# Mus musculus Spata31d1d, Spermatogenesis associated 31 subfamily D, member 1D

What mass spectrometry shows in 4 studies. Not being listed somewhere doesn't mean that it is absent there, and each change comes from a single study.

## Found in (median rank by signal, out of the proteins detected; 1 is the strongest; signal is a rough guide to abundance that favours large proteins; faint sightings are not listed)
sperm — rank 1600 of 4600 (2 studies, 620 to 2600)
femur — rank 2500 of 6200 (1 study)
pelvis — rank 3100 of 6100 (1 study)
head — rank 4000 of 5800 (1 study)

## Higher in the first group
mouse embryonic stem cell-derived gastruloids; 96 h vs 0 h: quantified only in 96 h (n=3)
mouse embryonic stem cell-derived gastruloids; 120 h vs 0 h: quantified only in 120 h (n=3)